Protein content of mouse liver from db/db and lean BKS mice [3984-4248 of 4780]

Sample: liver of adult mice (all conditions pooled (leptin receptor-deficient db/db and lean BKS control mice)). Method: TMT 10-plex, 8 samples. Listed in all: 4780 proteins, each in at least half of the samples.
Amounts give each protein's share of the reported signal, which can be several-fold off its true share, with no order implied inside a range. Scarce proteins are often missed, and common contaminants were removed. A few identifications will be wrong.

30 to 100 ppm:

  Akap8l
  Arsa
  Bcl2l13
  Bin2
  Casp1
  Ccs
  Cd5l
  Clec4g
  Cobl
  Commd5
  Cox7a2
  Ddx56
  Dnajb9
  Dnajc10
  Dnajc2
  Elmo3
  Elp3
  Errfi1
  Fem1b
  Fn3k
  Fndc3b
  Gba2
  Gbp3
  Gfap
  Gtf2f1
  Hnf1a
  Mak16
  Mff
  Mlst8
  Mrpl30
  Mtmr1
  Nagpa
  Ncbp2
  Nop14
  Pakap
  Pex10
  Pla2g12b
  Plod3
  Pnkp
  Ppp4c
  Prkaa1
  Prkd3
  Prlr
  Prmt9
  Pyroxd2
  Rin3
  Sephs1
  Serinc3
  Slc22a3
  Sqstm1
  Stra6l
  Stxbp1
  Tab1
  Thoc7
  Trim3
  Ttc27
  Txnl4a
  Ubxn7
  Wdr20
  Xiap
  Ybx1/Ybx2
  Yipf1

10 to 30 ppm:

  Aaas
  Aasdhppt
  Abcc9
  Abhd5
  Abracl
  Acyp1
  Ahctf1
  Alkbh5
  Anks1a
  Aoc3/Aoc2
  Ap4m1
  Apoc3
  Appl2
  Arfrp1
  Arl2
  Arnt
  Aspn
  Atp6ap1
  Atp6v1g1
  Bcar3
  Bloc1s1
  Bloc1s3
  Bmal1
  Bmp1/Tll1
  Bola2
  Caap1
  Cant1
  Cbfb
  Cbl
  Ccdc167
  Cds2
  Chn2
  Ckmt1
  Clec3b
  Clip2
  Cmc1
  Cnot9
  Commd1
  Commd9
  Copz2
  Coq8b
  Crbn
  Ctrb1
  Cuta
  Cwc22
  Dctn6
  Dcun1d2
  Dnajc19
  Dock9
  Dph5
  Ehd2
  Eif2b2
  Elp6
  Epb41l3
  Epcam
  Exosc3
  Exosc6
  Fabp7
  Fam3c
  Fer
  Fhip1b
  Flnc
  Fmc1
  Fscn1
  Fxr2
  Gabpa
  Gadd45gip1
  Gid4
  Gigyf2
  Gsta2
  Hamp/Hamp2
  Hax1
  Hectd3
  Helb
  Hmgb3
  Hspb1
  Hycc1
  Ifi211
  Inhbc
  Irf2bp2
  Iws1
  Jmjd6
  Klc2
  Lama2
  Lamtor1
  Lmbrd1
  Ltbp4
  Lyve1
  Mapda
  Mapk3
  Med8
  Mertk
  Micu2
  Mns1
  Mob3c
  Mpc1
  Mrpl4
  Mrps14
  Mt2
  Mterf2
  Mtfp1
  Naalad2
  Nelfcd
  Nop10
  Nrp1
  Nup188
  Nup43
  Otulin
  Oxct1
  P03987, Ig gamma-3 chain C region
  Pde1a
  Pdzd11
  Pdzd8
  Pes1
  Pfdn1
  Pfkp
  Phaf1
  Phldb2
  Pla2g7
  Plekhf1
  Pnpla7
  Polr3b
  Ppfibp2
  Ppp1cc
  Ppp1r2
  Ppp2r2d
  Pptc7
  Prkaca
  Prorp
  Prpf31
  Psme3ip1
  Ptprc
  Pym1
  Q9CYI0, Protein Njmu-R1
  Q9D7E4, UPF0449 protein C19orf25 homolog
  Rab30
  Rab4b
  Rabggtb
  Ranbp9
  Reep5
  Reps1
  Rnf123
  Rnf170
  Rnf2
  Rnf214
  Rprd2
  Rps29
  Rps6ka3
  Rpusd3
  Scyl3
  Sde2
  Sdf2
  Sdhaf3
  Sec11c
  Selenos
  Sik3
  Slc38a4
  Smpd3
  Snrpd1
  Spcs1
  Spen
  Spg11
  Stx17
  Sun1
  Tango6
  Tars3
  Tbc1d2b
  Tbx3/Tbx2
  Tdrd3
  Tex264
  Timm10b
  Timmdc1
  Tm9sf1
  Tmcc1
  Tmem129
  Tmem201
  Tmem65
  Tnpo2
  Tomm5
  Tp53rkb
  Tra2b
  Traf6
  Ttc17
  Tubg2/Tubg1
  Txndc15
  Ube2v1
  Ubqln4
  Usp3
  Utp20
  Uvrag
  Veph1
  Vps37c
  Vps53
  Vrk1
  Washc1
  Wdfy3
  Ythdf2
  Yy1/Yy2
  Zbtb7a
  Zc3h14
  Zfyve16
  Zhx3
  Znf512